== Large ribosomal subunit protein uL5 (RpL11) in Drosophila melanogaster ==

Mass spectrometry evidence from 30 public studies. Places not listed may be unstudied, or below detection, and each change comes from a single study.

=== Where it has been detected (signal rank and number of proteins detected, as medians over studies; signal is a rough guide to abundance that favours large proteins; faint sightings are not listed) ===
prepupa: no. 81 of 6900 (1 study)
testis: no. 170 of 5700 (1 study)
embryo: no. 130 of 1600 (1 study)
larva: no. 230 of 5100 (2 studies, 53 to 410)
male accessory gland: no. 130 of 1500 (1 study)
S2 cells: no. 120 of 1400 (1 study)
S2 cells (Drosophila melanogaster with Cricket paralysis virus): no. 110 of 750 (2 studies, 66 to 140)
S2R+ cells: no. 260 of 4200 (1 study)
whole body: no. 340 of 3100 (3 studies, 300 to 410)
head: no. 420 of 4600 (4 studies, 340 to 490)
flight muscle: no. 360 of 2200 (1 study)
midgut: no. 310 of 1400 (3 studies, 290 to 700)
female reproductive tract: no. 340 of 1700 (1 study)
trachea: no. 450 of 700 (1 study)
preblastoderm embryo extract: no. 1000 of 2500 (1 study)

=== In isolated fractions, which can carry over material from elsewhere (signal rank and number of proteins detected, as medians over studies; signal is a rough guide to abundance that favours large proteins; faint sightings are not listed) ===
L2-4 cells, membranes: no. 51 of 3900 (1 study)
Kc167 cells, nucleus: no. 49 of 3600 (1 study)
L2-4 cells, final pellet: no. 51 of 3300 (1 study)
L2-4 cells, cytoplasm: no. 55 of 3300 (1 study)
L2-4 cells, chromatin: no. 56 of 3400 (1 study)
embryo, nucleus: no. 63 of 3600 (1 study)
L2-4 cells, soluble nuclear extract: no. 68 of 3800 (1 study)
S2 cells, lipid droplets: no. 130 of 4100 (1 study)
embryo, nuclear matrix: no. 120 of 1300 (1 study)
ovarian somatic cells, chromatin: no. 180 of 690 (1 study)
brain, mitochondria: no. 350 of 2000 (1 study)

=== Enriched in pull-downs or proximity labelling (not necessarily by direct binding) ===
NTAP-Ph pull-down vs mock pull-down — anti-protein A pull-downs from cryo-milled Drosophila melanogaster embryos — 2.8-fold (n=3)
ER BirA*G3-ER vs cytosolic V5-TurboID labeling — NeutrAvidin pull-downs of biotinylated proteins from fat body of Drosophila melanogaster larvae 0 h after wing imaginal disc ablation — 2.4-fold (n=3)
SmD3::HA pull-down vs no-tag control — anti-HA pull-downs from wing imaginal discs of third-instar Drosophila melanogaster larvae — 8.1-fold (n=4)

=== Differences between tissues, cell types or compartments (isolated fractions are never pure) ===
jump muscle vs flight muscle — Drosophila melanogaster — 1.6-fold lower (n=2)